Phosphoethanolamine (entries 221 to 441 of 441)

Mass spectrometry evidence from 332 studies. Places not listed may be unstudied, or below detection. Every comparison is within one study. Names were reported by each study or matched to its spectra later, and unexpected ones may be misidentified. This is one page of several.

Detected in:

- bronchoalveolar lavage fluid (Mus musculus) | 1 study
- bone marrow-derived macrophages (Mus musculus with Escherichia coli) | 1 study
- cerebral cortex (Mus musculus) | 1 study
- extensor digitorum longus muscle (Mus musculus) | 1 study
- soleus muscle (Mus musculus) | 1 study
- lung tumor-derived cell lines (Mus musculus) | 1 study
- 3T3-L1 cells (Mus musculus) | 1 study
- natural killer cells (Mus musculus) | 1 study
- astrocytes (Mus musculus) | 1 study
- small cell lung cancer cells (Mus musculus) | 1 study
- edible part (Musa acuminata) | 1 study
- edible part (Ocimum basilicum) | 1 study
- leaf (Ocimum basilicum) | 1 study
- skeletal muscle (Oryctolagus cuniculus) | 1 study
- leaf (Oryza sativa) | 1 study
- whole plant (Oryza sativa) | 1 study
- edible part (Phaseolus vulgaris) | 1 study
- infected red blood cells (Plasmodium falciparum with Homo sapiens) | 1 study
- fruit (Prunus armeniaca) | 1 study
- edible part (Prunus persica) | 1 study
- edible part (Pyrus communis) | 1 study
- duodenum (Rattus norvegicus) | 1 study
- ileum (Rattus norvegicus) | 1 study
- kidney cortex (Rattus norvegicus) | 1 study
- kidney outer medulla (Rattus norvegicus) | 1 study
- urine (Rattus norvegicus) | 1 study
- amniotic fluid (Rattus norvegicus) | 1 study
- blood serum (Rattus norvegicus) | 1 study
- esophageal epithelium (Rattus norvegicus) | 1 study
- gastrocnemius muscle (Rattus norvegicus) | 1 study
- kidney (Rattus norvegicus) | 1 study
- brown adipose tissue (Rattus norvegicus) | 1 study
- white adipose tissue (Rattus norvegicus) | 1 study
- cerebral cortex (Rattus norvegicus) | 1 study
- right atrium (Rattus norvegicus) | 1 study
- INS-1 832/13 cells (Rattus norvegicus) | 1 study
- cultured cells (Saccharomyces cerevisiae) | 1 study
- cultured cells (Salmonella enterica) | 1 study
- adult female worms (Schistosoma mansoni) | 1 study
- edible part (Solanum lycopersicum) | 1 study
- fruit (Solanum lycopersicum) | 1 study
- edible part (Solanum tuberosum) | 1 study
- edible part (Spinacia oleracea) | 1 study
- feces (Sus scrofa) | 1 study
- feces (Sus scrofa with Escherichia coli) | 1 study
- blood plasma (Tamiasciurus hudsonicus) | 1 study
- cultured cells (Toxoplasma gondii) | 1 study
- seed (Vigna unguiculata) | 1 study
- tadpole (Xenopus tropicalis) | 1 study
- whole tadpole (Xenopus tropicalis) | 1 study
- edible part (Zea mays) | 1 study
- small intestine contents (microbial community with Mus musculus) | 1 study
- cecal contents (microbial community with Mus musculus) | 1 study
- cultured cells (microbial community) | 1 study

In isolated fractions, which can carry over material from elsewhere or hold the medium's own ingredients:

- skeletal muscle, mitochondrial matrix (Mus musculus) | 2 studies
- skeletal muscle, extramitochondrial buffer (Mus musculus) | 2 studies
- cultured cells, culture medium (Acinetobacter johnsonii) | 1 study
- cultured cells, culture medium (Acinetobacter radioresistens) | 1 study
- cultured cells, culture medium (Acutalibacter muris) | 1 study
- cultured cells, culture medium (Akkermansia muciniphila) | 1 study
- egg, polar extract (Apis mellifera) | 1 study
- cultured cells, culture medium (Bacteroides caecimuris) | 1 study
- cultured cells, culture medium (Bifidobacterium animalis) | 1 study
- cultured cells, culture medium (Blautia coccoides) | 1 study
- cultured cells, culture medium (Clostridium innocuum) | 1 study
- cultured cells, culture medium (Enterocloster clostridioformis) | 1 study
- cultured cells, culture medium (Enterococcus faecalis) | 1 study
- cultured cells, culture medium (Escherichia coli) | 1 study
- neural progenitor cells, culture medium (Homo sapiens) | 1 study
- cultured cells, culture medium (Limosilactobacillus reuteri) | 1 study
- cultured cells, culture medium (Muribaculum intestinale) | 1 study
- skeletal muscle, mitochondria (Mus musculus) | 1 study
- heart interstitial fluid, interstitial fluid (Mus musculus) | 1 study
- kidney interstitial fluid, interstitial fluid (Mus musculus) | 1 study
- liver interstitial fluid, interstitial fluid (Mus musculus) | 1 study
- lung interstitial fluid, interstitial fluid (Mus musculus) | 1 study
- mesenchymal stem cells, cytosol (Mus musculus) | 1 study
- mesenchymal stem cells, mitochondria (Mus musculus) | 1 study
- cultured cells, culture medium (Turicimonas muris) | 1 study

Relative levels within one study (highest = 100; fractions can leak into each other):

- Canis lupus familiaris: duodenum 100, ileum 40, rectum 19, colon 17
- Mus musculus: basal ganglia 100, hypothalamus 93, cerebral cortex 80, midbrain 78, down to cerebellum 40
- Mus musculus: kidney 100, lung 56, heart 14, liver 14
- Mus musculus: kidney interstitial fluid interstitial fluid 100, lung interstitial fluid interstitial fluid 33, heart interstitial fluid interstitial fluid 22, liver interstitial fluid interstitial fluid 17
- Homo sapiens: HK-2 cells 100, 786-M2A cells 6, 786-M1A cells 1, 786-O cells 1

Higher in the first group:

- Idh3b siRNA vs control siRNA, day 7 of differentiation, in mouse 3T3-L1 cells: 1.7x (n=3)
- doxycycline (endogenous NRF2 knockdown, full-length NRF2 rescue) vs no doxycycline, in human A549 lung cancer cells with doxycycline-inducible NRF2 shRNA and shRNA-resistant full-length NRF2: 3.4x (n=4)
- 8% hypoxia for 2 days vs normoxia, in serum of mice: 2.8x (n=8)
- mild COVID-19 vs SARS-CoV-2 negative, in serum of patients tested for SARS-CoV-2: 3.7x (n=17)
- moderate COVID-19 vs SARS-CoV-2 negative, in serum of patients tested for SARS-CoV-2: 5.2x (n=15)
- severe COVID-19 vs SARS-CoV-2 negative, in serum of patients tested for SARS-CoV-2: 3.4x (n=15)
- HRV-C15 infection (24 h) vs mock, in basolateral medium of differentiated primary human bronchial epithelial cells grown at air-liquid interface: 1.6x (n=5)
- Sirt2 knockout vs wild type, in CD8+ T cells purified from mouse spleen and stimulated with anti-CD3 for 72 h: 6.4x (n=4)
- Pgd knockout vs Pgd flox/flox control, in activated splenic CD8+ T cells from mice, cultured 24 h with anti-CD3, anti-CD28 and IL-2: 2.2x (n=3)
- Bacteroides caecimuris culture vs uninoculated medium, in culture supernatant of Bacteroides caecimuris grown anaerobically in modified BHI broth vs uninoculated modified BHI broth processed like culture supernatants: 5.4x (n=4)
- muscle insulin receptor knockout vs control, both saline-treated, in gastrocnemius muscle of mice: 2.3x (n=5)
- muscle insulin receptor and IGF-1 receptor double knockout vs control, both saline-treated, in gastrocnemius muscle of mice: 3.4x (n=6)
- mdx vs C57BL10 control, both sedentary, in gastrocnemius muscle of adult male mice: 3.2x (n=5)
- BAY 2402234 vs DMSO, in empty-vector cells, in human HOG oligodendroglioma cells expressing empty vector: 7.8x (n=8)
- BAY 2402234 vs DMSO, in IDH1 R132H cells, in human HOG oligodendroglioma cells expressing IDH1 R132H: 4.2x (n=8)
- IDH1 R132H vs empty vector, both with DMSO, in human HOG oligodendroglioma cells expressing IDH1 R132H vs human HOG oligodendroglioma cells expressing empty vector: 3.1x (n=8)
- 1000 nM methotrexate (24 h) vs vehicle, in human K562 cells: 2.8x (n=10)
- 100 nM folic acid vs 2,000 nM folic acid (6 days), in human K562 cells cultured in RPMI: 9.7x (n=4)
- SHIN1 (1.25 uM, 48 h) vs vehicle, both in 2000 nM folic acid, in human K562 cells: 9.3x (n=3)
- 100 nM folic acid for 4 days vs 2,000 nM folic acid, in human K562 cells: 6.8x (n=4)
- 100 nM folic acid for 8 days vs 2,000 nM folic acid, in human K562 cells: 40x (n=3)
- 100 nM vs 2000 nM folic acid for 6 days, both with vehicle, in human K562 cells: 14x (n=4)
- GF109203X (5 µM, 6 days) vs vehicle, both in 2000 nM folic acid, in human K562 cells: 11x (n=4)
- GF109203X (5 µM, 6 days) vs vehicle, both in 100 nM folic acid, in human K562 cells: 5x (n=4)
- ischemia-reperfusion injury vs sham, in kidney of adult male C57BL/6 mice 21 days after unilateral renal surgery: 4x (n=4)
- CDAHFD for 1 week vs standard chow diet, in liver of adult male C57BL/6J mice: 2x (n=6)
- CDAHFD for 4 weeks vs standard chow diet, in liver of adult male C57BL/6J mice: 2.3x (n=6)
- CDAHFD for 8 weeks vs standard chow diet, in liver of adult male C57BL/6J mice: 2.5x (n=6)
- CDAHFD for 12 weeks vs standard chow diet, in liver of adult male C57BL/6J mice: 2.7x (n=6)
- involution day 2 vs lactation day 10, in liver of female rats: 1.5x (n=5)
- involution day 4 vs lactation day 10, in liver of female rats: 1.8x (n=4)
- involution day 6 vs lactation day 10, in liver of female rats: 1.7x (n=5)
- involution day 8 vs lactation day 10, in liver of female rats: 2.1x (n=5)
- involution day 10 vs lactation day 10, in liver of female rats: 2.3x (n=4)
- 4T1 breast cancer (14 days) vs sham, in wild type, in liver of adult female BALB/c mice: 2x (n=5)
- 4T1 breast cancer (14 days) vs sham, in Nnmt knockout, in liver of adult female BALB/c mice: 1.7x (n=5)
- maternal Western-style diet vs maternal chow diet, in liver of weanling male mice born to dams fed chow or Western-style diet: 2.6x (n=3)
- Cox10 knockout vs Cox10 floxed control, in liver of adult mice with AAV-mediated hepatocyte Cox10 deletion or floxed controls: 1.5x (n=5)
- CSF1-Fc vs saline, both fed, in liver of adult male C57BL/6J mice: 8.1x (n=4)
- CSF1-Fc vs saline, both after 24 h fast, in liver of adult male C57BL/6J mice: 7.5x (n=4)
- beta-thalassemia model vs wild type, in liver of aged mice vs liver of aged C57BL/6 mice: 2x (n=9)
- Berkeley sickle cell model vs wild type, in liver of aged mice vs liver of aged C57BL/6 mice: 1.7x (n=8)
- hSPAR overexpression vs empty vector, in human MDA-MB-231 breast cancer cells: 8.4x (n=3)
- hSPAR-C overexpression vs empty vector, in human MDA-MB-231 breast cancer cells: 7.9x (n=3)
- AICAR (500 nM) vs vehicle, both in 2000 nM folic acid, in mouse erythroleukemia (MEL) cells: 30x (n=3)
- SHIN1 (1.25 uM) vs vehicle, both in 2000 nM folic acid, in mouse erythroleukemia (MEL) cells: 2.9x (n=3)
- 100 nM folic acid for 2 days vs 2,000 nM folic acid, in mouse erythroleukemia (MEL) cells in culture: 1.8x (n=4)
- 100 nM folic acid for 4 days vs 2,000 nM folic acid, in mouse erythroleukemia (MEL) cells in culture: 1.6x (n=4)
- 100 nM folic acid for 6 days vs 2,000 nM folic acid, in mouse erythroleukemia (MEL) cells in culture: 2.4x (n=3)
- 100 nM folic acid for 8 days vs 2,000 nM folic acid, in mouse erythroleukemia (MEL) cells in culture: 2.7x (n=3)
- hypoxia vs normoxia, in bone marrow mesenchymal stem cells from mouse, commercially obtained, cultured: 2.9x (n=4)
- hypoxia vs normoxia, in mitochondrial fraction of mouse bone marrow mesenchymal stem cells, cultured: 3.2x (n=4)
- Pgc1-alpha overexpression vs Tug1 knockdown alone, in differentiated mouse podocyte cell line cells: 4.1x (n=3)
- 25 min ischemia with 30 min reperfusion vs non-ischemic control, in right atrial tissue of ex vivo Langendorff-perfused rat hearts: 3.3x (n=3)
- monocrotaline with vehicle vs control, in right ventricular free wall of adult male rats: 1.8x (n=10)
- soaked 5 h vs control (unsoaked) seeds, in seeds of cowpea (Vigna unguiculata): 2.5x (n=3)
- 50 uM BCS for 14 days vs vehicle, in RFP-expressing cells, in human SEM leukemia cells expressing RFP: 27x (n=3)
- 50 uM BCS for 14 days vs vehicle, in AOX-overexpressing cells, in human SEM leukemia cells overexpressing AOX: 5x (n=3)
- BCS vs vehicle, in human SEM leukemia cells: 18x (n=3)
- BCS copper chelation (6-8 days) vs vehicle, in human SEM B-cell acute lymphoblastic leukemia cells: 3.1x (n=3)
- 6-mercaptopurine (24 h) vs none, both with BCS, in human SEM B-cell acute lymphoblastic leukemia cells: 3.6x (n=3)
- rotenone and malonate added to 9 uM palmitate vs 9 uM palmitate alone, both at 20 min, in extramitochondrial buffer of isolated skeletal muscle mitochondria from C57BL/6J mice: 2.1x (n=5)
- muscle insulin receptor and IGF-1 receptor double knockout vs control, in skeletal muscle of mice: 3.4x (n=6)
- ASCL1-high neuroendocrine floaters vs ASCL1-low non-neuroendocrine stickers, in small cell lung cancer cells derived from Rb1/Trp53 floxed (RP) mouse tumours: 7.5x (n=10)
- g6pdi vs DMSO, in whole stage 41-43 Xenopus tropicalis tadpoles: 1.6x (n=3)
- AP20187 4 h vs vehicle, wild-type ATF4, in human U2OS osteosarcoma cells with AP20187-dimerizable PERK: 1.6x (n=3)
- AP20187 8 h vs vehicle, wild-type ATF4, in human U2OS osteosarcoma cells with AP20187-dimerizable PERK: 2.2x (n=3)
- AP20187 24 h vs vehicle, wild-type ATF4, in human U2OS osteosarcoma cells with AP20187-dimerizable PERK: 6.4x (n=3)
- AP20187 24 h vs vehicle, ATF4 knockout, in human U2OS osteosarcoma cells with AP20187-dimerizable PERK: 8.2x (n=3)
- AP20187 8 h vs vehicle, ATF4 knockout, in human U2OS osteosarcoma cells with AP20187-dimerizable PERK: 2.3x (n=3)

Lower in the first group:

- MDI differentiation day 2 vs undifferentiated, in mouse 3T3-L1 cells: 2.2x (n=3)
- MDI differentiation day 4 vs undifferentiated, in mouse 3T3-L1 cells: 4.9x (n=3)
- MDI differentiation day 8 vs undifferentiated, in mouse 3T3-L1 cells: 3x (n=3)
- day 7 of differentiation vs day 0, control siRNA, in mouse 3T3-L1 cells: 2.2x (n=3)
- 4T1-SkM subline vs parental 4T1, in mouse 4T1 breast cancer cells: quantified only in Parental (n=3)
- 786-M1A ccRCC cells vs HK2 renal epithelial cells, in human 786-M1A clear cell renal carcinoma metastatic cells cultured in Plasmax with 2.5% FBS vs human HK2 renal proximal tubule epithelial cells cultured in Plasmax with 2.5% FBS: 64x (n=12)
- 786-M2A ccRCC cells vs HK2 renal epithelial cells, in human 786-M2A clear cell renal carcinoma metastatic cells cultured in Plasmax with 2.5% FBS vs human HK2 renal proximal tubule epithelial cells cultured in Plasmax with 2.5% FBS: 13x (n=12)
- 786-O ccRCC cells vs HK2 renal epithelial cells, in human 786-O clear cell renal carcinoma cells cultured in Plasmax with 2.5% FBS vs human HK2 renal proximal tubule epithelial cells cultured in Plasmax with 2.5% FBS: 84x (n=12)
- ascorbate vs no ascorbate (24 h), in unpaired adult female Schistosoma mansoni worms cultured in vitro: 6.7x (n=5)
- STZ plus high-fat diet (STAM) vs control at 7 weeks of age, in serum of male C57BL/6 STAM-model mice at 7 weeks of age: 2.2x (n=5)
- STZ plus high-fat diet (STAM) vs control at 10 weeks of age, in serum of male C57BL/6 STAM-model mice at 10 weeks of age: 1.6x (n=5)
- killed Citrobacter rodentium (4 h) vs untreated, in bone marrow-derived macrophages from mice: 3.5x (n=4)
- killed Pseudomonas aeruginosa (4 h) vs untreated, in bone marrow-derived macrophages from mice: 2.4x (n=4)
- embryonic (E14.5) CSF vs adult female CSF, both fresh, in fresh cerebrospinal fluid of CD-1 mice vs fresh cerebrospinal fluid of adult CD-1 mice: 2.4x (n=4)
- embryonic (E14.5) CSF vs adult male CSF, both fresh, in fresh cerebrospinal fluid of CD-1 mice vs fresh cerebrospinal fluid of adult CD-1 mice: 1.9x (n=4)
- embryonic (E14.5) CSF vs adult female CSF, both frozen, in frozen cerebrospinal fluid of CD-1 mice vs frozen cerebrospinal fluid of adult CD-1 mice: 1.6x (n=4)
- embryonic (E14.5) CSF vs adult male CSF, both frozen, in frozen cerebrospinal fluid of CD-1 mice vs frozen cerebrospinal fluid of adult CD-1 mice: 1.9x (n=4)
- MMV000073 vs DMSO, in trophozoite-stage Plasmodium falciparum 3D7 parasites in cultured human red blood cells: 1.6x (n=4)
- MMV397264 vs DMSO, in trophozoite-stage Plasmodium falciparum 3D7 parasites in cultured human red blood cells: 1.5x (n=4)
- OSM-S-313 vs DMSO, in trophozoite-stage Plasmodium falciparum 3D7 parasites in cultured human red blood cells: 1.5x (n=4)
- histone H3 H113N mutant vs wild type, in Saccharomyces cerevisiae cells grown in synthetic complete medium: 1.5x (n=5)
- GSH1 deletion vs wild type, in Saccharomyces cerevisiae cells grown in synthetic complete medium: 2.4x (n=5)
- Clostridium innocuum culture vs uninoculated medium, in culture supernatant of Clostridium innocuum grown anaerobically in modified BHI broth vs uninoculated modified BHI broth processed like culture supernatants: 1.7x (n=4)
- Flavonifractor plautii culture vs uninoculated medium, in culture supernatant of Flavonifractor plautii grown anaerobically in modified BHI broth vs uninoculated modified BHI broth processed like culture supernatants: quantified only in Media control (n=4)
- amoxicillin vs vehicle, in luminal contents of the distal small intestine of C57BL/6 mice: 3.3x (n=6)
- clindamycin with placebo (days 26-28) vs baseline, in feces of healthy adult domestic shorthair cats: 2.8x (n=8)
- clindamycin with placebo (end of 21-day treatment) vs baseline, in feces of healthy adult domestic shorthair research cats: 4.1x (n=4)
- clindamycin with synbiotic (end of 21-day treatment) vs baseline, in feces of healthy adult domestic shorthair research cats: 2.2x (n=7)
- sorafenib (30 mg/kg, two weeks) vs vehicle, in heart tissue of FVB/N mice: 9.3x (n=10)
- inosine vs vehicle, in 100 nM folic acid, in human K562 cells: 1.7x (n=3)
- lactation day 10 vs nulliparous, in liver of female rats: 1.5x (n=5)
- intermittent fasting vs ad libitum feeding, in wild-type mice, in liver of adult mice: 1.7x (n=4)
- intermittent fasting vs ad libitum feeding, in Tbx3 knockout mice, in liver of adult mice: 1.6x (n=3)
- inosine vs vehicle, both in 100 nM folic acid, in mouse erythroleukemia (MEL) cells: 1.5x (n=3)
- Tug1 knockdown vs pLKO control, in differentiated mouse podocyte cell line cells: 2.1x (n=3)
- melanized pupae vs red-eye pupae, in whole pupae of the alfalfa leafcutting bee Megachile rotundata: 2.5x (n=20)
- 8 Gy irradiation vs not irradiated, after saline infusion, in red blood cells of mice: 2x (n=4)
- 9 Gy irradiation vs not irradiated, after saline infusion, in red blood cells of mice: 2.1x (n=4)
- 11 Gy irradiation vs not irradiated, after saline infusion, in red blood cells of mice: 1.9x (n=4)
- 9 Gy irradiation vs not irradiated, after iron dextran infusion, in red blood cells of mice: 2.7x (n=5)
- SC144 vs vehicle, both in monocrotaline rats, in right ventricular free wall of adult male rats: 1.6x (n=10)
- AOX overexpression vs RFP, both treated with 50 uM BCS, in human SEM leukemia cells overexpressing AOX vs human SEM leukemia cells expressing RFP: 6.2x (n=3)
- pyruvate and uridine supplementation vs none, both with 50 uM BCS, in human SEM leukemia cells: 3.8x (n=3)
- 20 min vs 0 min of incubation with 2.4 µM palmitic acid, in mitochondria isolated from skeletal muscle of female C57BL/6J mice, incubated in vitro with substrates: 2x (n=5)
- pancreatic cancer with weight loss (cachexia) vs control, in skeletal muscle biopsies from human patients: 1.5x (n=10)
- maturity period vs expansion period, in son bulbs of field-grown Corydalis yanhusuo: 3x (n=3)
- 7 Gy irradiation vs not irradiated, both saline-infused, in spleen of mice: 1.6x (n=4)
- 8 Gy irradiation vs not irradiated, both saline-infused, in spleen of mice: 1.6x (n=4)
- 9 Gy irradiation vs not irradiated, both saline-infused, in spleen of mice: 1.6x (n=4)
- 10 Gy irradiation vs not irradiated, both saline-infused, in spleen of mice: 1.6x (n=4); this study has 5 more such comparisons
- Berkeley sickle cell disease model vs wild type, in spleen of aged C57BL/6 mice: 2x (n=8)
- HbbTh3/+ beta-thalassemia model vs wild type, in spleen of aged C57BL/6 mice: 1.6x (n=9)
- 2 weeks before death vs more than 12 weeks before death, in urine of patients with lung cancer: 1.8x (n=18)
- human IMPDH2 S160del vs wild-type human IMPDH2 overexpression, in whole stage 41 Xenopus tropicalis tadpoles: 1.5x (n=5)

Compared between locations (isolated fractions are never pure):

- cerebellum vs cerebral cortex, both 16 weeks old, in Mus musculus: 3x lower (n=16)
- cerebellum vs cerebral cortex, in brain regions of 92-week-old wild-type C57BL/6N mice: 2x lower (n=16)
- ileum vs duodenum, in intestinal contents of healthy adult dogs: 3.2x lower (n=6)
- kidney vs liver, in Mus musculus: 6.2x higher (n=3)
- kidney vs liver, in Mus musculus: 6.5x higher (n=3)
- kidney vs heart, in Mus musculus: 4.8x higher (n=8)
- kidney vs heart interstitial fluid, in Mus musculus interstitial fluid: 3.5x higher (n=8)
- liver vs kidney, in Mus musculus: 8.7x lower (n=3)
- liver vs heart interstitial fluid, in Mus musculus interstitial fluid: 1.8x lower (n=8)
- lung vs heart, in Mus musculus: 4.2x higher (n=7)
- lung vs heart interstitial fluid, in Mus musculus interstitial fluid: 2x higher (n=8)
- son bulb vs mother bulb, expansion period, in Corydalis yanhusuo: 2.5x higher (n=3)
- tumor interstitial fluid vs plasma, in Mus musculus: 16x higher (n=14)